Title: Endothelin-converting enzyme 1 (Ece1) in Rattus norvegicus

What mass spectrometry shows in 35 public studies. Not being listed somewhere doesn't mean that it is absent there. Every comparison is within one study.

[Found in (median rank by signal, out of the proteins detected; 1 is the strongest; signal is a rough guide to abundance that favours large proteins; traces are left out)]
  Sertoli cells; #940 of 4400 (1 study)
  R28 cells; #960 of 4200 (1 study)
  INS-1 832/13 cells; #870 of 3200 (1 study)
  INS-1 cells; #1100 of 5000 (1 study)
  primitive heart tube; #1700 of 7100 (1 study)
  lung; #1500 of 5100 (3 studies, 1100 to 2100)
  bone marrow mesenchymal stromal cells; #1900 of 7300 (1 study)
  INS-1E cells; #2500 of 10000 (1 study)
  left atrium; #2100 of 5600 (1 study)
  cardiomyocytes; #1900 of 4700 (2 studies, 1900 to 2000)
  cardiac fibroblasts; #1500 of 2800 (1 study)
  right atrium; #2200 of 5700 (1 study)
  liver; #1800 of 3700 (7 studies, 860 to 2900)
  glomerulus; #2500 of 6200 (1 study)
  testis; #1700 of 2800 (1 study)
  spermatocytes; #2200 of 4300 (1 study)
  heart; #2300 of 4300 (2 studies, 1300 to 3400)
  heart primordium; #3200 of 7200 (1 study)
  spinal cord; #2900 of 6000 (2 studies, 2800 to 3000)
  neurointermediate lobe of pituitary; #3200 of 7400 (2 studies, 2700 to 3800)
  spermatids; #2600 of 4200 (1 study)
  lateral septum; #2700 of 3800 (1 study)
  left ventricle; #3200 of 5400 (1 study)
  right ventricle; #3200 of 5300 (1 study)
  kidney tubules; #3900 of 5900 (1 study)
  cultured neuronal cells; #4400 of 6300 (1 study)
  kidney; #4900 of 7300 (3 studies, 2200 to 5500)

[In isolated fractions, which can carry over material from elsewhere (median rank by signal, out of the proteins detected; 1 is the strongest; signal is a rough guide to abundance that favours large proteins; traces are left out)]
  L6 myoblasts, membranes; #1400 of 6200 (1 study)
  INS-1E cells, membranes; #1900 of 9300 (1 study)
  INS-1E cells, nucleus; #2100 of 9300 (1 study)
  liver, microsomes; #1600 of 5400 (1 study)

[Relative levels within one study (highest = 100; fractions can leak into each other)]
  left atrium 100, right atrium 82, right ventricle 30, left ventricle 28
  fractions of INS-1E cells: nucleus 100, membranes 97, whole 73, cytoplasm 9

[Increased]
  pregnancy (day 18 of gestation) vs non-pregnant — liver of adult female Wistar rats — 1.8x (n=7)
  cryoapplication spinal cord injury site vs intact (15 h) — spinal cord of adult Sprague-Dawley rats — 2x (n=2)

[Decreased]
  angiotumoroid (tumor cells plus microvascular fragments) vs microvascular fragment spheroid — angiotumoroids of primary rat breast tumor cells co-cultured with adipose-derived microvascular fragments in low-attachment culture vs spheroids of rat adipose-derived microvascular fragments grown in low-attachment culture — 1.9x (n=4)
  1 day of differentiation vs undifferentiated myoblasts — membrane-enriched fraction of rat L6 myoblast cell line differentiated into myotubes — 1.6x (n=3)
  3 days of differentiation vs undifferentiated myoblasts — membrane-enriched fraction of rat L6 myoblast cell line differentiated into myotubes — 3.2x (n=3)
  7-day myotubes vs undifferentiated myoblasts — membrane-enriched fraction of rat L6 myoblast cell line differentiated into myotubes — 4.9x (n=3)

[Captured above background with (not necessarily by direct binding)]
  UV crosslinking vs no UV, after pacSph labelling — streptavidin pull-downs of pacSph-labelled sphingolipid-protein complexes from Sgpl1-knockout rat Ins1E cells — 6.7x (n=4, technical repeats)

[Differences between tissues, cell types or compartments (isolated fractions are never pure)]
  cardiac fibroblasts vs cardiomyocytes — Rattus norvegicus — 2x higher (n=3)
  cytoplasm vs total lysate — Rattus norvegicus INS-1E cells — 12x lower (n=3)
  kidney vs lung — Rattus norvegicus — 9x lower (n=8, technical repeats)
  tubules vs glomeruli, after ex vivo perifusion — Rattus norvegicus — 4x lower (n=3)
  left atrium vs left ventricle — heart tissue of rats — 3.1x higher (n=3)
  right atrium vs right ventricle — heart tissue of rats — 2.8x higher (n=3)
  testis vs liver, both fresh frozen — Rattus norvegicus — 1.9x lower (n=4)
  testis vs kidney — Rattus norvegicus — 2x lower (n=4)